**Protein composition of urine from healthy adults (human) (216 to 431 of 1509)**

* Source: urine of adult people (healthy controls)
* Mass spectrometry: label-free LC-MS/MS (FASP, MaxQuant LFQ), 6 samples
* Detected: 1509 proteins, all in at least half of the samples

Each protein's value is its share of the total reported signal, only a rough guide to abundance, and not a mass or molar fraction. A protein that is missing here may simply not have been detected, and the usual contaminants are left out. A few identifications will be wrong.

gene_name	protein_name	share (%)
SIAE	Sialate O-acetylesterase	0.051
TPI1	Triosephosphate isomerase	0.051
MMRN1	Multimerin-1	0.051
ALDOA	Fructose-bisphosphate aldolase A	0.05
CD300LG	CMRF35-like molecule 9	0.049
NUCB1	Nucleobindin-1	0.049
PCDHGC3	Protocadherin gamma-C3	0.049
INAFM2	Putative transmembrane protein INAFM2	0.048
NRXN1	Neurexin-1	0.048
DPT	Dermatopontin	0.048
CTSA	Lysosomal protective protein	0.048
NGFR	Tumor necrosis factor receptor superfamily member 16	0.048
COL1A1	Collagen alpha-1(I) chain	0.048
SERPINB1	Leukocyte elastase inhibitor	0.047
MAN1A1	Mannosyl-oligosaccharide 1,2-alpha-mannosidase IA	0.046
SELENBP1	Methanethiol oxidase	0.046
APP	Amyloid-beta precursor protein	0.045
GPC3	Glypican-3	0.045
FABP5	Fatty acid-binding protein 5	0.045
CILP2	Cartilage intermediate layer protein 2	0.045
KLK3	Prostate-specific antigen	0.045
EZR	Ezrin	0.045
GUCA2A	Guanylin	0.043
LCAT	Phosphatidylcholine-sterol acyltransferase	0.043
C3	Complement C3	0.043
RTN4RL2	Reticulon-4 receptor-like 2	0.043
SGSH	N-sulphoglucosamine sulphohydrolase	0.042
PSCA	Prostate stem cell antigen	0.042
PDCD6IP	Programmed cell death 6-interacting protein	0.042
RETN	Resistin	0.042
ALDOB	Fructose-bisphosphate aldolase B	0.042
ACY1	Aminoacylase-1	0.041
LTBP4	Latent-transforming growth factor beta-binding protein 4	0.041
ANXA2/ANXA2P2	Annexin A2	0.041
GPRC5C	G-protein coupled receptor family C group 5 member C	0.041
HEXB	Beta-hexosaminidase subunit beta	0.041
CDC5L	Cell division cycle 5-like protein	0.041
PGLS	6-phosphogluconolactonase	0.041
NAPSA	Napsin-A	0.04
MCAM	Cell surface glycoprotein MUC18	0.04
AGRN	Agrin	0.04
TNFRSF14	Tumor necrosis factor receptor superfamily member 14	0.04
GPRC5B	G-protein coupled receptor family C group 5 member B	0.04
NCAM1	Neural cell adhesion molecule 1	0.04
DPP7	Dipeptidyl peptidase 2	0.039
TXN	Thioredoxin	0.039
IL6ST	Interleukin-6 receptor subunit beta	0.038
PCOLCE	Procollagen C-endopeptidase enhancer 1	0.038
CDH6	Cadherin-6	0.038
PLD3	5'-3' exonuclease PLD3	0.038
TWSG1	Twisted gastrulation protein homolog 1	0.038
CHGB	Secretogranin-1	0.038
HBA1	Hemoglobin subunit alpha	0.038
NEU1	Sialidase-1	0.038
CD84	SLAM family member 5	0.038
IGLV8-61	Immunoglobulin lambda variable 8-61	0.037
ENDOD1	Endonuclease domain-containing 1 protein	0.037
HEXA	Beta-hexosaminidase subunit alpha	0.037
ISLR	Immunoglobulin superfamily containing leucine-rich repeat protein	0.037
HSPA8	Heat shock cognate 71 kDa protein	0.036
DEFA3	Neutrophil defensin 3	0.036
CNTN1	Contactin-1	0.036
APOA4	Apolipoprotein A-IV	0.036
IGKV1-33	Immunoglobulin kappa variable 1-33	0.036
DAG1	Dystroglycan 1	0.035
SPINT1	Kunitz-type protease inhibitor 1	0.035
C7	Complement component C7	0.035
FBP1	Fructose-1,6-bisphosphatase 1	0.035
COLEC12	Collectin-12	0.035
EPHB4	Ephrin type-B receptor 4	0.035
FBLN2	Fibulin-2	0.035
SCPEP1	Retinoid-inducible serine carboxypeptidase	0.035
AFM	Afamin	0.034
PCDH1	Protocadherin-1	0.034
LAMP1	Lysosome-associated membrane glycoprotein 1	0.034
LYZ	Lysozyme C	0.034
THBS1	Thrombospondin-1	0.034
GAPDH	Glyceraldehyde-3-phosphate dehydrogenase	0.033
MMRN2	Multimerin-2	0.033
RNASET2	Ribonuclease T2	0.033
SPINT2	Kunitz-type protease inhibitor 2	0.032
YWHAE	14-3-3 protein epsilon	0.032
PRDX2	Peroxiredoxin-2	0.032
CTSH	Pro-cathepsin H	0.032
GRN	Progranulin	0.032
FBLN1	Fibulin-1	0.032
PLAU	Urokinase-type plasminogen activator	0.031
SIRPB1	Signal-regulatory protein beta-1	0.031
CTSZ	Cathepsin Z	0.031
CPQ	Carboxypeptidase Q	0.031
LYNX1	Ly-6/neurotoxin-like protein 1	0.031
CDHR2	Cadherin-related family member 2	0.031
CSTB	Cystatin-B	0.031
CHGA	Chromogranin-A	0.031
CD9	CD9 antigen	0.03
ATP6AP1	V-type proton ATPase subunit S1	0.03
HRC	Sarcoplasmic reticulum histidine-rich calcium-binding protein	0.03
EFNB1	Ephrin-B1	0.03
OPCML	Opioid-binding protein/cell adhesion molecule	0.03
THY1	Thy-1 membrane glycoprotein	0.03
CRYZ	Quinone oxidoreductase	0.029
IGHG3	Immunoglobulin heavy constant gamma 3	0.029
EFEMP2	EGF-containing fibulin-like extracellular matrix protein 2	0.029
HEG1	Protein HEG homolog 1	0.029
PCDH12	Protocadherin-12	0.029
MIEN1	Migration and invasion enhancer 1	0.029
TPP1	Tripeptidyl-peptidase 1	0.029
ACAN	Aggrecan core protein	0.028
PRG2	Bone marrow proteoglycan	0.028
CLEC14A	C-type lectin domain family 14 member A	0.028
CCN5	CCN family member 5	0.028
DPEP1	Dipeptidase 1	0.028
SPINK1	Serine protease inhibitor Kazal-type 1	0.027
DLST	Dihydrolipoyllysine-residue succinyltransferase component of 2-oxoglutarate dehydrogenase complex, mitochondrial	0.027
PRDX1	Peroxiredoxin-1	0.026
ANXA11	Annexin A11	0.026
PROM1	Prominin-1	0.026
A2ML1	Alpha-2-macroglobulin-like protein 1	0.026
A0A087X0N5		0.026
CHMP1B	Charged multivesicular body protein 1b	0.025
ACVR1B	Activin receptor type-1B	0.025
CHL1	Neural cell adhesion molecule L1-like protein	0.025
IGF2	Insulin-like growth factor 2	0.025
MAN2B2	Epididymis-specific alpha-mannosidase	0.025
A2M	Alpha-2-macroglobulin	0.025
BHMT	Betaine--homocysteine S-methyltransferase 1	0.025
MME	Neprilysin	0.025
PLBD2	Putative phospholipase B-like 2	0.025
FBLN7	Fibulin-7	0.024
COL4A2	Collagen alpha-2(IV) chain	0.024
PAPPA2	Pappalysin-2	0.024
GPX3	Glutathione peroxidase 3	0.024
LPA	Apolipoprotein(a)	0.024
CCN3	CCN family member 3	0.023
IGFLR1	IGF-like family receptor 1	0.023
SCUBE2	Signal peptide, CUB and EGF-like domain-containing protein 2	0.023
PTPRJ	Receptor-type tyrosine-protein phosphatase eta	0.023
MATN4	Matrilin-4	0.023
PCSK1N	ProSAAS	0.023
FUCA1	Tissue alpha-L-fucosidase	0.023
ENO1	Alpha-enolase	0.022
PDGFB	Platelet-derived growth factor subunit B	0.022
PPIB	Peptidyl-prolyl cis-trans isomerase B	0.022
CLEC4G	C-type lectin domain family 4 member G	0.022
GSTP1	Glutathione S-transferase P	0.022
COL18A1	Collagen alpha-1(XVIII) chain	0.021
EIF6	Eukaryotic translation initiation factor 6	0.021
PDCD1LG2	Programmed cell death 1 ligand 2	0.021
IGKV2-28/IGKV2D-28	Immunoglobulin kappa variable 2-28	0.021
SLC3A2	Amino acid transporter heavy chain SLC3A2	0.021
ZG16B	Pancreatic adenocarcinoma up-regulated factor	0.021
CUTA	Protein CutA	0.021
SERPINA4	Kallistatin	0.02
NEO1	Neogenin	0.02
COTL1	Coactosin-like protein	0.02
B3GNT2	N-acetyllactosaminide beta-1,3-N-acetylglucosaminyltransferase 2	0.02
PDGFRB	Platelet-derived growth factor receptor beta	0.02
IGKV1-5	Immunoglobulin kappa variable 1-5	0.02
OLFM4	Olfactomedin-4	0.02
S100A11	Protein S100-A11	0.019
CEACAM8	Cell adhesion molecule CEACAM8	0.019
PTPRG	Receptor-type tyrosine-protein phosphatase gamma	0.019
C11orf54	Ester hydrolase C11orf54	0.019
CST4	Cystatin-S	0.019
MSLN	Mesothelin	0.019
CREB3L3	Cyclic AMP-responsive element-binding protein 3-like protein 3	0.019
CHMP5	Charged multivesicular body protein 5	0.019
C16orf89	UPF0764 protein C16orf89	0.019
IGLV7-43	Immunoglobulin lambda variable 7-43	0.019
CPVL	Probable serine carboxypeptidase CPVL	0.019
IGLV3-25	Immunoglobulin lambda variable 3-25	0.018
CILP	Cartilage intermediate layer protein 1	0.018
ESAM	Endothelial cell-selective adhesion molecule	0.018
APOA2	Apolipoprotein A-II	0.018
MADCAM1	Mucosal addressin cell adhesion molecule 1	0.018
FABP3	Fatty acid-binding protein, heart	0.018
HYAL1	Hyaluronidase-1	0.018
TNC	Tenascin	0.018
SERPINF1	Pigment epithelium-derived factor	0.018
PODXL	Podocalyxin	0.018
NOTCH3	Neurogenic locus notch homolog protein 3	0.017
ABHD14B	Putative protein-lysine deacylase ABHD14B	0.017
OLR1	Oxidized low-density lipoprotein receptor 1	0.017
CHMP2A	Charged multivesicular body protein 2a	0.017
CALB1	Calbindin	0.017
VSIG4	V-set and immunoglobulin domain-containing protein 4	0.017
DEFB1	Beta-defensin 1	0.017
COL1A2	Collagen alpha-2(I) chain	0.017
S100A6	Protein S100-A6	0.017
COL6A2	Collagen alpha-2(VI) chain	0.017
NTM	Neurotrimin	0.017
CFHR1	Complement factor H-related protein 1	0.016
COCH	Cochlin	0.016
FREM2	FRAS1-related extracellular matrix protein 2	0.016
NAGA	Alpha-N-acetylgalactosaminidase	0.016
CALM2	Calmodulin	0.016
COMP	Cartilage oligomeric matrix protein	0.016
PGK1	Phosphoglycerate kinase 1	0.015
BCAM	Basal cell adhesion molecule	0.015
ALDH1A1	Aldehyde dehydrogenase 1A1	0.015
PTMA	Prothymosin alpha	0.015
NHLRC3	NHL repeat-containing protein 3	0.015
DDAH2	Putative hydrolase DDAH2	0.015
GLA	Alpha-galactosidase A	0.015
SDC1	Syndecan-1	0.015
CD276	CD276 antigen	0.015
DNASE2	Deoxyribonuclease-2-alpha	0.015
C4B	Complement C4-B	0.015
IGLV1-47	Immunoglobulin lambda variable 1-47	0.015
IGKC		0.015
C1R	Complement C1r subcomponent	0.015
EFNA1	Ephrin-A1	0.015
PLXDC1	Plexin domain-containing protein 1	0.015
PFN1	Profilin-1	0.014
B4GAT1	Beta-1,4-glucuronyltransferase 1	0.014
CTTN	Src substrate cortactin	0.014